**Hmbs (hydroxymethylbilane synthase) in Drosophila melanogaster [Q9W0G4]**

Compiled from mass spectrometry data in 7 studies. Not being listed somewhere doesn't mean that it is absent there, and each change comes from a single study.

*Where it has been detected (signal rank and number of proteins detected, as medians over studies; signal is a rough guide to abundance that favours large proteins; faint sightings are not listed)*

testis  no. 2300 of 5700 (1 study)
larva  no. 2600 of 5100 (2 studies, 2500 to 2600)
prepupa  no. 3400 of 6900 (1 study)
head  no. 3200 of 5300 (1 study)
S2R+ cells  no. 2900 of 4300 (1 study)

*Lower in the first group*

salm knockdown vs wild type — indirect flight muscles of adult Drosophila melanogaster — 2.7× (n=2)

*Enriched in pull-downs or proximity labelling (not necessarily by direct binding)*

cytosolic V5-TurboID vs lacZ without TurboID — NeutrAvidin pull-downs of biotinylated proteins from fat body of Drosophila melanogaster larvae 0 h after wing imaginal disc ablation — 7.9× (n=3)
cytosolic V5-TurboID vs lacZ without TurboID — NeutrAvidin pull-downs of biotinylated proteins from fat body of non-ablated Drosophila melanogaster larvae, sampled at the 0 h time point — quantified only in cytosolic V5-TurboID (n=3)

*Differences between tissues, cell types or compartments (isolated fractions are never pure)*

jump muscle vs flight muscle — Drosophila melanogaster — 4.8× lower (n=2)